yozC (Uncharacterized protein YozC), Bacillus subtilis [O31848]

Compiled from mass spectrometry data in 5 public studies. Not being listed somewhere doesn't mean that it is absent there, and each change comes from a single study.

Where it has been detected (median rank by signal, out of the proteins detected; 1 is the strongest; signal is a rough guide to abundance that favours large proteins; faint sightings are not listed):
• cultured cells [no. 660 of 1800 (2 studies, 500 to 830)]
• spores and germinating cells [no. 700 of 1500 (1 study)]

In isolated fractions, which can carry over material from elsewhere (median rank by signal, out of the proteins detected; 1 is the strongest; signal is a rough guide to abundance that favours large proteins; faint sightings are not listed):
• cultured cells, soluble fraction [no. 220 of 1700 (1 study)]

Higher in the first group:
• 15 min at 54 °C vs before heat shock, wild type, in Bacillus subtilis cultures grown in LB medium at 37 °C: quantified only in WT 15 min (n=3)
• 30 min at 54 °C vs before heat shock, wild type, in Bacillus subtilis cultures grown in LB medium at 37 °C: quantified only in WT 30 min (n=3)
• 60 min at 54 °C vs before heat shock, wild type, in Bacillus subtilis cultures grown in LB medium at 37 °C: quantified only in WT 60 min (n=3)

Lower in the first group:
• 20 h vs 8 h of biofilm growth, in pellicle biofilm of Bacillus subtilis NCIB 3610: 1.6× (n=3)